== Sus scrofa MAPRE3 – Microtubule-associated protein RP/EB family member 3 ==

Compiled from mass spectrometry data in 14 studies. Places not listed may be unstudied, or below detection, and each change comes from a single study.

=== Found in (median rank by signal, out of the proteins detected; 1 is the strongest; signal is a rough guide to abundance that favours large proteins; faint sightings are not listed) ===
- cerebral cortex [rank 230 of 4600 (1 study)]
- caudate nucleus [rank 330 of 5100 (1 study)]
- pituitary gland [rank 1000 of 6400 (1 study)]
- skeletal muscle [rank 800 of 3000 (1 study)]
- heart [rank 1400 of 2400 (1 study)]
- IPEC-J2 cells (Sus scrofa with Salmonella enterica) [rank 1400 of 2100 (1 study)]
- longissimus dorsi muscle [rank 2300 of 5100 (1 study)]
- right atrium [rank 2400 of 5200 (1 study)]
- left atrium [rank 2500 of 5200 (1 study)]
- lung [rank 2400 of 4600 (1 study)]
- heart left ventricle [rank 2200 of 3500 (1 study)]
- left ventricle [rank 2700 of 5000 (1 study)]
- right ventricle [rank 2900 of 5000 (1 study)]
- pancreas [rank 3500 of 6500 (2 studies, 3200 to 3700)]
- endometrium [rank 3200 of 5100 (1 study)]
- lung [rank 3700 of 6100 (1 study)]
- pancreatic ductal organoids [rank 5000 of 8300 (1 study)]

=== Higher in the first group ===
- 6 months vs 0 months old, large-body Lijiang pigs — longissimus dorsi muscle of large-body Lijiang pigs — 1.9× (n=3)
- 6 months vs 0 months old, small-body Lijiang pigs — longissimus dorsi muscle of small-body Lijiang pigs — 2.6× (n=3)